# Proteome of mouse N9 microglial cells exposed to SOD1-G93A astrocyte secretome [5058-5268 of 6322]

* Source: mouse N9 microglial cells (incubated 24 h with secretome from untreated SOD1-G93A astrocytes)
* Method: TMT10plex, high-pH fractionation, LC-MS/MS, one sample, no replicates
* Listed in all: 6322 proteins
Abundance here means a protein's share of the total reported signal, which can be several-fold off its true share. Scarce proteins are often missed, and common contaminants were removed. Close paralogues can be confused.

Dcaf7 (DDB1- and CUL4-associated factor 7): 25 ppm; Coa6 (Cytochrome c oxidase assembly factor 6 homolog): 25 ppm; INPP5K (Inositol polyphosphate 5-phosphatase K): 25 ppm; Ccdc18 (Coiled-coil domain-containing protein 18): 25 ppm; Edem1 (ER degradation-enhancing alpha-mannosidase-like protein 1): 25 ppm; Smim15 (Small integral membrane protein 15): 25 ppm; Mrpl24 (Large ribosomal subunit protein uL24m): 25 ppm; BCL7B (B-cell CLL/lymphoma 7 protein family member B): 25 ppm; COQ4 (Ubiquinone biosynthesis protein COQ4 homolog, mitochondrial): 25 ppm; Ctdsp1 (Carboxy-terminal domain RNA polymerase II polypeptide A small phosphatase 1): 25 ppm; SNX29 (Sorting nexin-29): 25 ppm; Znf687 (Zinc finger protein 687): 25 ppm; Epb41l5 (Band 4.1-like protein 5): 25 ppm; Alkbh1 (Nucleic acid dioxygenase ALKBH1): 25 ppm; TERF2 (Telomeric repeat-binding factor 2): 25 ppm; Snap29 (Synaptosomal-associated protein 29): 25 ppm; RAB40C (Ras-related protein Rab-40C): 25 ppm; Tsr3 (18S rRNA aminocarboxypropyltransferase): 25 ppm; GAS2L3 (GAS2-like protein 3): 25 ppm.
Zcchc2 (Zinc finger CCHC domain-containing protein 2): 25 ppm; Ift27 (Intraflagellar transport protein 27 homolog): 25 ppm; Mocos (Molybdenum cofactor sulfurase): 25 ppm; Ift81 (Intraflagellar transport protein 81 homolog): 25 ppm; KLHL42 (Kelch domain containing 5): 25 ppm; Ppp2cb (Serine/threonine-protein phosphatase 2A catalytic subunit beta isoform): 25 ppm; Ctso (Cathepsin O): 25 ppm; Gpam (Glycerol-3-phosphate acyltransferase 1, mitochondrial): 25 ppm; Orc4 (Origin recognition complex subunit 4): 25 ppm; ANTXR1 (Anthrax toxin receptor 1): 25 ppm; Cisd3 (CDGSH iron-sulfur domain-containing protein 3, mitochondrial): 25 ppm; Mgrn1 (E3 ubiquitin-protein ligase MGRN1): 25 ppm; Fzd7 (Frizzled-7): 25 ppm; LRRC49 (Leucine-rich repeat-containing protein 49): 25 ppm; TGFBI (Transforming growth factor, beta induced): 25 ppm; Vnn1 (Pantetheinase): 24 ppm; Hpcal1 (Hippocalcin-like protein 1): 24 ppm; FANCA (Fanconi anemia group A protein homolog): 24 ppm; Timm10b (Mitochondrial import inner membrane translocase subunit Tim10 B): 24 ppm.
Ubl7 (Ubiquitin-like protein 7): 24 ppm; Nelfa (Negative elongation factor A): 24 ppm; Bloc1s5 (Biogenesis of lysosome-related organelles complex 1 subunit 5): 24 ppm; Sirt5 (NAD-dependent protein deacylase sirtuin-5, mitochondrial): 24 ppm; ADHFE1 (Hydroxyacid-oxoacid transhydrogenase, mitochondrial): 24 ppm; Znf740 (Zinc finger protein 740): 24 ppm; Uba7 (Ubiquitin-like modifier-activating enzyme 7): 24 ppm; Rnaseh2c (Ribonuclease H2 subunit C): 24 ppm; Tubgcp5 (Gamma-tubulin complex component 5): 24 ppm; Lrp12 (Low-density lipoprotein receptor-related protein 12): 24 ppm; Rps6ka4 (Ribosomal protein S6 kinase alpha-4): 24 ppm; Unc119b (Protein unc-119 homolog B): 24 ppm; Arl6ip6 (ADP-ribosylation factor-like protein 6-interacting protein 6): 24 ppm; Lxn (Latexin): 24 ppm; Cyp4v3 (Cytochrome P450 4V2): 24 ppm; BTBD10 (BTB/POZ domain-containing protein 10): 24 ppm; Ext1 (Exostosin-1): 24 ppm; Tcp11l1 (T-complex protein 11-like protein 1): 24 ppm; ASB8 (Ankyrin repeat and SOCS box protein 8): 24 ppm.
KDM5A (Lysine-specific demethylase 5A): 24 ppm; Katnal1 (Katanin p60 ATPase-containing subunit A-like 1): 24 ppm; RIPK3 (Receptor-interacting serine/threonine-protein kinase 3): 24 ppm; USP3 (Ubiquitin carboxyl-terminal hydrolase 3): 24 ppm; Ehhadh (Peroxisomal bifunctional enzyme): 24 ppm; Nktr (NK-tumor recognition protein): 24 ppm; Unc5b (Netrin receptor UNC5B): 24 ppm; Nova2 (RNA-binding protein Nova-2): 24 ppm; Pdk2 ([Pyruvate dehydrogenase (acetyl-transferring)] kinase isozyme 2, mitochondrial): 24 ppm; Ctu1 (Cytoplasmic tRNA 2-thiolation protein 1): 24 ppm; Dapk1 (Death-associated protein kinase 1): 24 ppm; KIFC5B (Kinesin-like protein): 24 ppm; CEP131 (5-azacytidine induced gene 1): 24 ppm; IGDCC4 (Immunoglobulin superfamily DCC subclass member 4): 24 ppm; Reep3 (Receptor expression-enhancing protein 3): 24 ppm; Nusap1 (Nucleolar and spindle-associated protein 1): 24 ppm; Emilin1 (EMILIN-1): 24 ppm; Csf1r (Macrophage colony-stimulating factor 1 receptor): 24 ppm; CASC4 (Protein CASC4): 24 ppm.
CSTF2 (AlphaCstF-64 variant 4): 24 ppm; TTC14 (Tetratricopeptide repeat protein 14): 24 ppm; GNG12 (Guanine nucleotide-binding protein subunit gamma): 24 ppm; Col11a1 (Collagen alpha-1(XI) chain): 24 ppm; Kif20a (Kinesin-like protein KIF20A): 24 ppm; ENTPD5 (Ectonucleoside triphosphate diphosphohydrolase 5): 24 ppm; Smg9 (Nonsense-mediated mRNA decay factor SMG9): 24 ppm; Dpy19l1 (Protein C-mannosyl-transferase DPY19L1): 24 ppm; Fdx2 (Ferredoxin-2, mitochondrial): 24 ppm; PCBP4 (Poly(rC)-binding protein 4): 24 ppm; Mettl14 (N(6)-adenosine-methyltransferase non-catalytic subunit METTL14): 23 ppm; Cnpy4 (Protein canopy homolog 4): 23 ppm; Pkp2 (Plakophilin-2): 23 ppm; ARHGEF26 (Protein Arhgef26): 23 ppm; HMGN2 (Non-histone chromosomal protein HMG-17): 23 ppm; Tbc1d9 (TBC1 domain family member 9): 23 ppm; Braf (Serine/threonine-protein kinase B-raf): 23 ppm; Eif1ax (Eukaryotic translation initiation factor 1A, X-chromosomal): 23 ppm; RBM7 (MCG9666, isoform CRA_d): 23 ppm.
Hmgcs2 (Hydroxymethylglutaryl-CoA synthase, mitochondrial): 23 ppm; Dhx40 (Probable ATP-dependent RNA helicase DHX40): 23 ppm; Fam162a (Protein FAM162A): 23 ppm; Ndufa13 (NADH dehydrogenase [ubiquinone] 1 alpha subcomplex subunit 13): 23 ppm; Plxnd1 (Plexin-D1): 23 ppm; Atg101 (Autophagy-related protein 101): 23 ppm; Loxl2 (Lysyl oxidase homolog 2): 23 ppm; ZFP869 (Protein Zfp869): 23 ppm; Chac2 (Putative glutathione-specific gamma-glutamylcyclotransferase 2): 23 ppm; Vps28 (Vacuolar protein sorting-associated protein 28 homolog): 23 ppm; PTAR1 (Protein Ptar1): 23 ppm; Mmp14 (Matrix metalloproteinase-14): 23 ppm; Ambra1 (Activating molecule in BECN1-regulated autophagy protein 1): 23 ppm; Prkce (Protein kinase C epsilon type): 23 ppm; NPHP3 (Nephrocystin-3): 23 ppm; C1qc (Complement C1q subcomponent subunit C): 23 ppm; Pigl (N-acetylglucosaminyl-phosphatidylinositol de-N-acetylase): 23 ppm; Zdhhc17 (Palmitoyltransferase ZDHHC17): 23 ppm; Rgl3 (Ral guanine nucleotide dissociation stimulator-like 3): 23 ppm.
COIL (Coilin): 23 ppm; H2az2 (Histone H2A): 23 ppm; LYSMD2 (LysM and putative peptidoglycan-binding domain-containing protein 2): 23 ppm; Lmf2 (Lipase maturation factor 2): 23 ppm; Ppp2r2d (Serine/threonine-protein phosphatase 2A 55 kDa regulatory subunit B delta isoform): 23 ppm; Mcat (Malonyl-CoA-acyl carrier protein transacylase, mitochondrial): 23 ppm; SLC4A2 (Anion exchange protein): 23 ppm; SHROOM3 (Protein Shroom3): 23 ppm; Mrpl50 (Large ribosomal subunit protein mL50): 23 ppm; Dennd2a (DENN domain-containing protein 2A): 23 ppm; Tfcp2 (Alpha-globin transcription factor CP2): 23 ppm; Pusl1 (tRNA pseudouridine synthase-like 1): 23 ppm; Nop9 (Nucleolar protein 9): 23 ppm; Rbsn (Rabenosyn-5): 23 ppm; GTF2H2 (General transcription factor II H, polypeptide 2, isoform CRA_a): 23 ppm; Mier1 (Mesoderm induction early response protein 1): 23 ppm; Traf3 (TNF receptor-associated factor 3): 23 ppm; CKM (Creatine kinase M-type): 23 ppm; Txnip (Thioredoxin-interacting protein): 23 ppm.
Fahd2a (Oxaloacetate tautomerase Fahd2a, mitochondrial): 23 ppm; Rhob (Rho-related GTP-binding protein RhoB): 23 ppm; Scd1 (Acyl-CoA desaturase 1): 23 ppm; Ttf1 (Transcription termination factor 1): 23 ppm; Klhl25 (Kelch-like protein 25): 23 ppm; MID1 (E3 ubiquitin-protein ligase Midline-1): 23 ppm; CNOT7 (CCR4-NOT transcription complex subunit 7): 23 ppm; Stau2 (Double-stranded RNA-binding protein Staufen homolog 2): 23 ppm; TAF12 (Transcription initiation factor TFIID subunit 12): 23 ppm; Fsd1 (Fibronectin type III and SPRY domain-containing protein 1): 23 ppm; Ints12 (Integrator complex subunit 12): 23 ppm; Wars2 (Tryptophan--tRNA ligase, mitochondrial): 23 ppm; Taf9 (Transcription initiation factor TFIID subunit 9): 23 ppm; Mrps28 (Small ribosomal subunit protein bS1m): 23 ppm; mt-Nd3 (NADH-ubiquinone oxidoreductase chain 3): 23 ppm; FMN1 (Formin-1): 23 ppm; Fam177a1 (Protein FAM177A1): 23 ppm; BRD8 (Bromodomain-containing protein 8): 23 ppm; TSPAN3 (Tetraspanin): 23 ppm.
Srd5a3 (Polyprenal reductase): 23 ppm; RPRD1B (Regulation of nuclear pre-mRNA domain-containing protein 1B): 23 ppm; Ndst1 (Bifunctional heparan sulfate N-deacetylase/N-sulfotransferase 1): 23 ppm; CHRAC1 (Chromatin accessibility complex 1, isoform CRA_a): 23 ppm; Nudt14 (Uridine diphosphate glucose pyrophosphatase NUDT14): 23 ppm; VIMP (Histocompatibility 47, isoform CRA_b): 23 ppm; SLC39A6 (Zinc transporter ZIP6): 23 ppm; Slc38a7 (Sodium-coupled neutral amino acid transporter 7): 23 ppm; Mrps17 (Small ribosomal subunit protein uS17m): 23 ppm; NMNAT3 (Nicotinamide/nicotinic acid mononucleotide adenylyltransferase 3): 23 ppm; COMMD6 (COMM domain containing 6): 23 ppm; Egln1 (Egl nine homolog 1): 23 ppm; Snrpd1 (Small nuclear ribonucleoprotein Sm D1): 23 ppm; SUV39H2 (Histone-lysine N-methyltransferase SUV39H2): 23 ppm; Yeats4 (YEATS domain-containing protein 4): 23 ppm; Cwc15 (Spliceosome-associated protein CWC15 homolog): 23 ppm; Nsmce2 (E3 SUMO-protein ligase NSE2): 23 ppm; Mgat1 (Alpha-1,3-mannosyl-glycoprotein 2-beta-N-acetylglucosaminyltransferase): 22 ppm; Cd1d1 (Antigen-presenting glycoprotein CD1d1): 22 ppm.
Ube2d1 (Ubiquitin-conjugating enzyme E2 D1): 22 ppm; TMEM67 (Meckelin): 22 ppm; Ephx2 (Bifunctional epoxide hydrolase 2): 22 ppm; DLG2 (Disks large homolog 2): 22 ppm; Acot2 (Acyl-coenzyme A thioesterase 2, mitochondrial): 22 ppm; Mospd1 (Motile sperm domain-containing protein 1): 22 ppm; MTMR3 (Myotubularin-related protein 3): 22 ppm; FAM172A (Protein FAM172A): 22 ppm; Selenon (Selenoprotein N): 22 ppm; ADAMTS1 (A disintegrin and metalloproteinase with thrombospondin motifs 1): 22 ppm; Ints8 (Integrator complex subunit 8): 22 ppm; Fbxo45 (F-box/SPRY domain-containing protein 1): 22 ppm; ZFAND2B (AN1-type zinc finger protein 2B): 22 ppm; Hdac4 (Histone deacetylase 4): 22 ppm; Q8BGC1 (UPF0489 protein C5orf22 homolog): 22 ppm; Phaf1 (Phagosome assembly factor 1): 22 ppm; FNTB (Protein farnesyltransferase subunit beta): 22 ppm; Zeb1 (Zinc finger E-box-binding homeobox 1): 22 ppm; Atrnl1 (Attractin-like protein 1): 22 ppm.
Tspan31 (Tetraspanin-31): 22 ppm; Mcur1 (Mitochondrial calcium uniporter regulator 1): 22 ppm; C1QTNF3 (Complement C1q tumor necrosis factor-related protein 3): 22 ppm; DIP2C (Dip2c protein): 22 ppm; Ccdc90b (Coiled-coil domain-containing protein 90B, mitochondrial): 22 ppm; Tmem230 (Transmembrane protein 230): 22 ppm; Mapda (N6-Methyl-AMP deaminase): 22 ppm; Zdhhc20 (Palmitoyltransferase ZDHHC20): 22 ppm; Fam120b (Constitutive coactivator of peroxisome proliferator-activated receptor gamma): 22 ppm; ST3GAL5 (Lactosylceramide alpha-2,3-sialyltransferase): 22 ppm; Hint3 (Adenosine 5'-monophosphoramidase HINT3): 22 ppm; TOM1L1 (TOM1-like protein 1): 22 ppm; Ttc9c (Tetratricopeptide repeat protein 9C): 22 ppm; Gna12 (Guanine nucleotide-binding protein subunit alpha-12): 22 ppm; Tmco3 (Transmembrane and coiled-coil domain-containing protein 3): 22 ppm; Tmem128 (Transmembrane protein 128): 22 ppm; Atp5mf (ATP synthase F(0) complex subunit f, mitochondrial): 22 ppm; Raf1 (RAF proto-oncogene serine/threonine-protein kinase): 22 ppm; FNIP2 (Folliculin-interacting protein 2): 22 ppm.
Crb2 (Protein crumbs homolog 2): 22 ppm; Cry1 (Cryptochrome-1): 22 ppm.